## Caenorhabditis elegans Conserved plasma membrane protein (CELE_F53B3.5)

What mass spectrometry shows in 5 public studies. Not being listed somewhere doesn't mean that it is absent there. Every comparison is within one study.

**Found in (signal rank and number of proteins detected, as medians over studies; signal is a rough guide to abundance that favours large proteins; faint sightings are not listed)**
• whole organism: #3200 of 5300 (1 study)

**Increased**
• day 6 vs day 0, wild type [insoluble protein aggregates from Caenorhabditis elegans]: quantified only in wt D6 (n=3)
• ufd-3 mutant vs wild type [whole Caenorhabditis elegans worms]: 2.8-fold (n=3)
• adult day 12 vs adult day 2, both control RNAi [whole adult Caenorhabditis elegans worms fed E. coli HT115]: quantified only in control day 12 (n=5)

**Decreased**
• UV-B (60 mJ/cm2, 6 h) vs mock treatment [whole L1 larvae of Caenorhabditis elegans (wild type N2)]: 2.3-fold (n=5)
• UV-B (60 mJ/cm2, 6 h) vs mock treatment [whole L1 larvae of Caenorhabditis elegans lin-52(n771) mutants]: 6.4-fold (n=5)
• tif-1A RNAi vs control RNAi at adult day 12 [whole adult Caenorhabditis elegans worms fed E. coli HT115]: 2.1-fold (n=5)